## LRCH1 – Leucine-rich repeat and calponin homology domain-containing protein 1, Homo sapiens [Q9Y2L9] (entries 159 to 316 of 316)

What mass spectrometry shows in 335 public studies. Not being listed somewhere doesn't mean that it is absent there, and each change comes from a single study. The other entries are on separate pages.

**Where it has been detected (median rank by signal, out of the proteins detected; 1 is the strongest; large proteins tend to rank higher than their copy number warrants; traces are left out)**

HFFF-TERT fibroblasts (Homo sapiens with Human betaherpesvirus 5) | #4200 of 7000 (2 studies, 3300 to 5200)
cerebral organoids | #4500 of 7700 (2 studies, 3600 to 5300)
fibroblasts (Homo sapiens with human cytomegalovirus) | #4100 of 6600 (1 study)
N/TERT-1 keratinocytes | #4200 of 6900 (1 study)
Jurkat cells | #4500 of 7500 (7 studies, 2200 to 5800)
NCI-H2030 cells | #4600 of 7900 (1 study)
Flp-In 293 cells | #4500 of 7700 (1 study)
Huh7 cells (Homo sapiens with MERS coronavirus) | #4300 of 6900 (1 study)
PANC-1 cells | #4800 of 8500 (2 studies, 4100 to 5500)
HCT116 cells | #4400 of 7200 (11 studies, middle half 3400 to 4600)
SNU-387 cells | #4100 of 6300 (2 studies, 3200 to 5100)
LS174T cells | #4000 of 6000 (1 study)
DLD-1 cells | #4900 of 8900 (3 studies, 3400 to 5300)
OVCAR-8 cells | #4200 of 6300 (2 studies, 3900 to 4400)
PC-3 cells | #4600 of 7500 (4 studies, 2700 to 5200)
RKO cells | #4500 of 7300 (3 studies, 4200 to 4800)
EGI-1 cells | #4000 of 5800 (1 study)
MOLM-13 cells | #4000 of 5800 (3 studies, 2700 to 4500)
MDA-MB-468 cells | #5500 of 11000 (1 study)
MIA PaCa-2 cells | #4600 of 7400 (2 studies, 3900 to 5200)
pancreatic neuroendocrine neoplasm | #4400 of 7000 (1 study)
SK-MEL-2 cells | #4800 of 8000 (1 study)
gastric cancer cell lines | #4600 of 7500 (1 study)
PLB-985 cells | #4100 of 5900 (1 study)
liver | #4300 of 6300 (2 studies, 3200 to 5300)
HEK293 Flp-In cells | #4900 of 8400 (1 study)
LPS141 cells | #4900 of 8200 (1 study)
iPSC-derived cardiomyocytes | #5100 of 8800 (2 studies, 4200 to 6000)
1321N1 cells | #5700 of 11000 (1 study)
U2OS cells | #4900 of 8000 (5 studies, 4400 to 6300)
MD55A3 cells | #4800 of 7700 (1 study)
A549 cells | #4900 of 8100 (8 studies, middle half 4300 to 5200)
cervical squamous cell carcinoma cells | #4400 of 6300 (1 study)
T-REx-293 cells | #5200 of 8900 (1 study)
HepG2 cells | #5000 of 8200 (7 studies, 4300 to 5500)
skin tumor | #4500 of 6500 (1 study)
K562 cells | #5000 of 8200 (4 studies, 4100 to 5600)
liver sinusoidal endothelial cells | #4600 of 6800 (1 study)
BE(2)-C cells | #4800 of 7400 (1 study)
1BR3-hTERT cells | #4800 of 7400 (1 study)
A2780 cells | #4900 of 7600 (2 studies, 4300 to 5400)
SU.86.86 cells | #5000 of 7900 (1 study)
BT-20 cells | #5100 of 8100 (1 study)
H441 cells | #4900 of 7600 (1 study)
mobilized peripheral blood CD34+ cells | #5100 of 8300 (1 study)
embryoid bodies | #5300 of 8900 (1 study)
induced pluripotent stem cells | #5000 of 7800 (1 study)
MM.1S cells | #4700 of 7000 (3 studies, 4700 to 5300)
thoracic aorta | #4700 of 6800 (1 study)
A549-hACE2 cells (Homo sapiens with Severe acute respiratory syndrome coronavirus 2) | #4700 of 6700 (1 study)
foreskin fibroblasts | #5400 of 8800 (1 study)
T-ALL cells | #5000 of 7500 (1 study)
HAP1 cells | #5200 of 8000 (4 studies, 3200 to 5900)
leukemic stem/progenitor cells | #5100 of 7800 (1 study)
HaCaT cells | #5600 of 9000 (2 studies, 5000 to 6200)
iPSC-derived neural cells | #5400 of 8300 (1 study)
A-498 cells | #5100 of 7400 (1 study)
RC-K8 cells | #5300 of 7800 (1 study)
trophectoderm-like cells | #5600 of 8600 (1 study)
ovarian tumor | #5900 of 8900 (1 study)
Merkel cell carcinoma xenograft tumor (Homo sapiens with Mus musculus) | #6900 of 11000 (1 study)

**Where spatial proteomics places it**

cytosol, including cytoskeleton | HCC827 cells, NCI-H322 cells, U251 cells
nucleus (UniProt gives cytoplasm) | U2OS cells, CFBE41o- cells

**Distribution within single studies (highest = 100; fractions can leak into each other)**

LCC2 cells 100, MCF7 cells 77, BT-549 cells 65, HCC1954 cells 62, down to HCC1937 cells 39
BT-20 cells 100, MCF7 cells 78, HCC38 cells 69, HCC1143 cells 65, down to T47D cells 40
SUP-B15 cells cell surface 100, EBV B lymphoblastoid cells cell surface 68, KOPN-8 cells cell surface 57, BEL-1 cells cell surface 47, down to RS4;11 cells cell surface 21
SUP-B15 cells 100, COG-LL-356h cells 84, HPB-ALL cells 81, COG-LL-355h cells 77, down to PEER cells 30
TT cells 100, KYSE-270 cells 83, SU.86.86 cells 55, COR-L24 cells 36
SK-N-AS cells 100, CAL-33 cells 84, HEK293T cells 48, Jurkat cells 47
stromal vascular fraction 100, white adipose tissue 46
SK-MEL-147 cells 100, MCF7 cells 95, BLM cells 88, NCI-H2030 cells 59, down to K562 cells 28
AsPC-1 cells 100, MIA PaCa-2 cells 51, Panc 10.05 cells 27, HPAC cells 21, down to PANC-1 cells 9

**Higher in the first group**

colorectal carcinoma tissue vs colorectal adenoma tissue; colorectal cancer vs adenoma: 2.3-fold (n=30)
10-week cortical organoids differentiated from human induced pluripotent stem cells vs human induced pluripotent stem cells (UCLiOO017-A-1 line); cortical organoids (IDMA medium) vs undifferentiated iPSCs: quantified only in IDMA organoid (n=3)
embryoid bodies differentiated from human HS980 embryonic stem cells vs human HS980 embryonic stem cells; embryoid body differentiation vs undifferentiated stem cells: 1.8-fold (n=3)
human HT-1080 cells; PSTK knockout vs wild type: 1.6-fold (n=5)
human HT-1080 cells; PSTK knockout vs wild type, both treated with BSO: 2.1-fold (n=5)
H9 human embryonic stem cells differentiating into induced neurons by NGN2 induction; day 1 vs day 0 of neuronal differentiation: 1.3-fold (n=2)
H9 human embryonic stem cells differentiating into induced neurons by NGN2 induction; day 2 vs day 0 of neuronal differentiation: 1.6-fold (n=2)
H9 human embryonic stem cells differentiating into induced neurons by NGN2 induction; day 4 vs day 0 of neuronal differentiation: 1.8-fold (n=2)
H9 human embryonic stem cells differentiating into induced neurons by NGN2 induction; day 6 vs day 0 of neuronal differentiation: 2.3-fold (n=2); this study has 3 more such comparisons
human iPSC-derived cells carrying doxycycline-inducible NGN2, cultured feeder-free; day 7 of neuronal induction vs undifferentiated iPSCs: 4-fold (n=3)
human iPSC-derived cells carrying doxycycline-inducible NGN2, cultured feeder-free; day 14 of neuronal induction vs undifferentiated iPSCs: 3-fold (n=3)
human iPSC-derived endothelial cells vs human induced pluripotent stem cells; iPSC-derived endothelial cells (day 21) vs undifferentiated iPSCs: 3.7-fold (n=3)
human induced pluripotent stem cells differentiated into keratinocytes in culture; day 17 of differentiation vs day 0: 2.8-fold (n=5)
human KOLF2.1J iPSCs differentiated into neurons in culture; day 3 of neuronal differentiation vs undifferentiated iPSCs: 4.6-fold (n=5)
human KOLF2.1J iPSCs differentiated into neurons in culture; day 7 of neuronal differentiation vs undifferentiated iPSCs: 7.4-fold (n=5)
human KOLF2.1J iPSCs differentiated into neurons in culture; day 10 of neuronal differentiation vs undifferentiated iPSCs: 6.9-fold (n=5)
human KOLF2.1J iPSCs differentiated into neurons in culture; day 14 of neuronal differentiation vs undifferentiated iPSCs: 7-fold (n=5); this study has 2 more such comparisons
human NGN3-inducible iPSC-derived neurons (NGN3m line) differentiated in culture; day 5 vs day 0 of doxycycline-induced NGN3 differentiation: quantified only in Day 5 (n=3)
human NGN3-inducible iPSC-derived neurons (NGN3m line) differentiated in culture; day 5 vs day 3 of doxycycline-induced NGN3 differentiation: 3.5-fold (n=3)
human Ff-I01 iPSCs differentiated into hepatocyte-like cells in 2D culture; day 9 of differentiation vs day 0 iPSCs: 1.5-fold (n=3)
human Ff-I01 iPSCs differentiated into hepatocyte-like cells in 2D culture; day 11 of differentiation vs day 0 iPSCs: 2.2-fold (n=3)
human Ff-I01 iPSCs differentiated into hepatocyte-like cells in 2D culture; day 13 of differentiation vs day 0 iPSCs: 2.1-fold (n=3)
human Ff-I01 iPSCs differentiated into hepatocyte-like cells in 2D culture; day 17 of differentiation vs day 0 iPSCs: 2.5-fold (n=2)
human Ff-I01 iPSCs differentiated into hepatocyte-like cells in 2D culture; day 21 of differentiation vs day 0 iPSCs: 1.6-fold (n=3)
human KGN granulosa tumor cells; 50 µM forskolin (24 h) vs ethanol solvent control: quantified only in forskolin (n=3)
human LNCaP cells; compound T (48 h) vs DMSO: 1.5-fold (n=3)
human LUHMES cells differentiated towards neurons in culture; day 15 of differentiation vs day 0, wild type: 2.8-fold (n=3)
in vitro polarized macrophages derived from blood monocytes of healthy donors; M1 polarization (LPS + IFN-gamma) vs M2 polarization (IL-4 + IL-13): 1.9-fold (n=3)
monocyte-derived myeloid cells from healthy human blood donors; CAF-induced MDSC vs immature dendritic cells: 3.6-fold (n=3)
pancreatic cells differentiated in vitro from human embryonic stem cell line HUES8; day 59 duct-like organoids vs day 13 pancreatic progenitors: 1.4-fold (n=3)
human PC3 prostate cancer cells vs human RWPE-1 benign prostate epithelial cells; PC3 prostate cancer cells vs benign RWPE-1 cells, both in MEM: 1.8-fold (n=3)
human induced pluripotent stem cell-derived retinal pigment epithelium monolayers; 12 h after enzymatic dissociation vs undissociated monolayer: 1.3-fold (n=3)
human induced pluripotent stem cell-derived retinal pigment epithelium monolayers; 48 h after enzymatic dissociation vs undissociated monolayer: 1.5-fold (n=3)
chromatin fraction of human U2OS cells; H2O2 (20 min) vs untreated: 1.5-fold (n=4)
human VCaP prostate cancer cells after 2 days in hormone-deprived medium; 1 nM R1881 for 28 h vs DMSO: 1.7-fold (n=3)

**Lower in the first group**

human 22Rv1 prostate cancer cells vs human RWPE-1 benign prostate epithelial cells; 22Rv1 prostate cancer cells vs benign RWPE-1 cells, both in MEM: 1.5-fold (n=3)
human A375 melanoma cells; gemcitabine (20 nM, 24 h) vs untreated: 1.6-fold (n=3)
human A375 melanoma cells; vemurafenib (24 h) vs untreated: 1.9-fold (n=3)
primary B cells isolated from human peripheral blood and cultured; EBV infection (2 days) vs uninfected: 1.4-fold (n=3)
primary B cells isolated from human peripheral blood and cultured; EBV infection (4 days) vs uninfected: 1.6-fold (n=3)
primary B cells isolated from human peripheral blood and cultured; EBV infection (7 days) vs uninfected: 1.5-fold (n=3)
proliferative early-passage human IMR90 lung fibroblasts; DMAG-17 (3 days) vs untreated: 1.9-fold (n=3)
human induced pluripotent stem cells 201B7 vs human dermal fibroblasts HDF1388 in culture; iPSC 201B7 vs parental dermal fibroblasts: 3.5-fold (n=3)
human jejunal enteroids derived from adult stem cells; apical-out suspension culture vs Matrigel culture, both in differentiation medium for 6 days: 6.7-fold (n=4)
human PaTu-8988T pancreatic cancer cells; 5 uM brequinar (24 h) vs DMSO: 1.4-fold (n=3)
human SH-SY5Y neuroblastoma cells; retinoic acid in 10% FBS for 6 days vs undifferentiated: 1.5-fold (n=3)
human SH-SY5Y neuroblastoma cells; retinoic acid then retinoic acid plus TPA in 10% FBS for 6 days vs undifferentiated: 1.6-fold (n=3)
human SH-SY5Y neuroblastoma cells; retinoic acid in 3% FBS for 6 days vs undifferentiated: 2-fold (n=3)
human SH-SY5Y neuroblastoma cells; differentiation for 10 days vs undifferentiated, wild type: 1.7-fold (n=3)
human SUM159 breast cancer cells; MZ1-resistant vs parental: 1.8-fold (n=4)
human naive pluripotent stem cells differentiated in 2D culture toward trophectoderm; 2% DMSO vs N2B27 medium without DMSO: 1.8-fold

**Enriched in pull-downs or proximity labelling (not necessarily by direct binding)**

anti-His pull-downs from human A549 lung carcinoma cells transfected with GFP-His-tagged constructs; NCAP-GFP-His pull-down vs GFP-His alone, both untreated: quantified only in NCAP, untreated (n=3)
streptavidin pull-downs of BioID-labelled proteins from human Flp-In T-REx 293 cells; PIH1D1 BioID vs EGFP BioID, with FBS: 2.9-fold (n=3)
streptavidin pull-downs of BioID-labelled proteins from human Flp-In T-REx 293 cells; PIH1D1 BioID vs EGFP BioID, starvation: 4.4-fold (n=3)
streptavidin pull-downs of biotinylated proteins from human HEK293 DPP9 knockout Flp-In T-REx cells; HA-miniTurboID-DPP9 S730A pull-down vs cells without bait, both with thapsigargin: quantified only in mTB-DPP9 S730A bait (n=2)
anti-AAK1 immunoprecipitates from human hTERT RPE1 cells; anti-AAK1 IP from wild-type vs AAK1 knockout cells: 10-fold (n=4)
RIME pull-downs from human LNCaP prostate cancer cells; ARNTL pull-down vs IgG, cells in FBS: 2.6-fold (n=4)
pull-downs from human primary CD4+ T cells differentiated in culture into Th17 cells; anti-phospho-STAT3 (Y705) pull-down vs IgG control pull-down, scrambled siRNA: quantified only in Scrambled pSTAT3 (n=4)

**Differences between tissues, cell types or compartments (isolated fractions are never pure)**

Homo sapiens A549 cells; late vs early endosomes, infected without amphotericin B: 2.1-fold lower (n=3)
Homo sapiens foreskin fibroblasts; nuclear vs cytoplasmic fraction, mock-infected: 3.9-fold higher (n=3)
Homo sapiens; HCT116 vs HCT15 cells, both with BSA vehicle: 1.6-fold lower (n=6)
Homo sapiens; HT-29 cells vs iPSCs: 3.1-fold higher (n=3)
Homo sapiens; HUVECs vs iPSCs: 2.9-fold higher (n=3)
extracellular vesicles from conditioned medium of human Jurkat cells; 100,000 g pellet vs 10,000 g pellet: 1.6-fold lower (n=3)
Homo sapiens cell surface; RS4;11 B-ALL cells vs EBV B lymphoblastoid cells: 3.3-fold lower (n=3)
human SW620 colorectal cancer cells; large extracellular vesicles vs cell lysate: quantified only in SW620 lEV (n=3)
Homo sapiens; whole adipose tissue vs stromal vascular fraction: 2.1-fold lower (n=7)

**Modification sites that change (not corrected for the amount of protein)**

S532 phosphorylation (Q9Y2L9): human 59M ovarian cancer cells; CT45 siRNA vs control siRNA, carboplatin: 4.7-fold higher (n=4)
S532 phosphorylation (Q9Y2L9): primary human monocyte-derived macrophages differentiated in vitro from blood CD14+ monocytes; M2a (M-CSF, then IL-4 and IL-13) vs M1 (GM-CSF, then LPS and IFN-γ): 8.8-fold lower (n=4)
S532 phosphorylation (Q9Y2L9): human OVCAR5 ovarian cancer cells; cisplatin for 24 h vs untreated, V5-CT45 cells: 2.3-fold higher (n=4)
S532 phosphorylation (Q9Y2L9): human pancreatic islets from an organ donor; GLP-1 (100 nM) vs buffer with 10 mM glucose: 4.8-fold higher (n=4)
S532 phosphorylation (Q9Y2L9): human skin-derived mast cells cultured from skin; SCF (30 min) vs untreated: 3.7-fold higher (n=3)
S532 phosphorylation (Q9Y2L9): human skin-derived mast cells cultured from foreskin tissue; SCF (30 min) vs untreated: 3.7-fold higher (n=3)
S532 phosphorylation (Q9Y2L9): human SU-DHL-4 cells; additional 10% serum (10 min) vs untreated: 1.7-fold higher (n=4)
S536 phosphorylation (Q9Y2L9): human OVCAR5 ovarian cancer cells; cisplatin for 24 h vs untreated, V5-CT45 cells: 2.3-fold higher (n=4)
S536 phosphorylation (Q9Y2L9): human RPE-1 retinal pigment epithelial cells; DYRK1A(WT)-SFB overexpression vs parental: 1.3-fold higher (n=4)
S536 phosphorylation (Q9Y2L9): human RPE-1 retinal pigment epithelial cells; kinase-dead DYRK1A(K188R)-SFB vs wild-type DYRK1A-SFB overexpression: 1.3-fold lower (n=4)
S536 phosphorylation (Q9Y2L9): human skin-derived mast cells cultured from skin; SCF (30 min) vs untreated: 4-fold higher (n=3)
S536 phosphorylation (Q9Y2L9): human skin-derived mast cells cultured from foreskin tissue; SCF (30 min) vs untreated: 4-fold higher (n=3)
S536 phosphorylation (Q9Y2L9): human SU-DHL-4 cells; additional 10% serum (10 min) vs untreated: 1.7-fold higher (n=4)
S551 phosphorylation (Q9Y2L9): human BL-2 Burkitt lymphoma cells; 30 min anti-IgM stimulation vs unstimulated, both with DMSO solvent: 2.2-fold lower (n=2)
T568 phosphorylation (Q9Y2L9): primary human monocyte-derived macrophages differentiated in vitro from blood CD14+ monocytes; M2a (M-CSF, then IL-4 and IL-13) vs M1 (GM-CSF, then LPS and IFN-γ): 10-fold lower (n=4)
T568 phosphorylation (Q9Y2L9): human RPE-1 retinal pigment epithelial cells; kinase-dead DYRK1A(K188R)-SFB vs wild-type DYRK1A-SFB overexpression: 1.4-fold lower (n=4)
T568 phosphorylation (Q9Y2L9): human skin-derived mast cells cultured from skin; SCF (8 min) vs untreated: 1.7-fold higher (n=3)
T568 phosphorylation (Q9Y2L9): human skin-derived mast cells cultured from foreskin tissue; SCF (8 min) vs untreated: 1.7-fold higher (n=3)
T568 phosphorylation (Q9Y2L9): human pluripotent stem cells differentiating into cerebral organoids; 8 days vs 0 min of differentiation: 1.4-fold higher (n=4)